## Pseudomonas putida PP_2257 (Aerotaxis receptor)

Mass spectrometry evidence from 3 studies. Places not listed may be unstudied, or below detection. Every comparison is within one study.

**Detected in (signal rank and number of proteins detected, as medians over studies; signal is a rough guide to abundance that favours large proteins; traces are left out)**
- cultured cells; #1300 of 2000 (3 studies, 1000 to 1300)

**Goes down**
- Pseudomonas putida KT2440 CRISPRi strains engineered for isoprenol production; CRISPRi PP_0368+PP_0528+PP_0812 vs control strain: 2.6-fold (n=3)
- Pseudomonas putida KT2440 CRISPRi strains engineered for isoprenol production; CRISPRi PP_0368+PP_0812+PP_0813+PP_0815 vs control strain: 1.9-fold (n=3)
- Pseudomonas putida KT2440 CRISPRi strains engineered for isoprenol production; CRISPRi PP_0368+PP_0812+PP_0814 vs control strain: 1.8-fold (n=3)
- Pseudomonas putida KT2440 CRISPRi strains engineered for isoprenol production; CRISPRi PP_0368+PP_0812+PP_0815+PP_2136 vs control strain: 2-fold (n=3); this study has 4 more such comparisons
- Pseudomonas putida KT2440 cells in early exponential growth; 0.2 mM NaF vs no NaF in crcB deletion: 1.8-fold (n=3)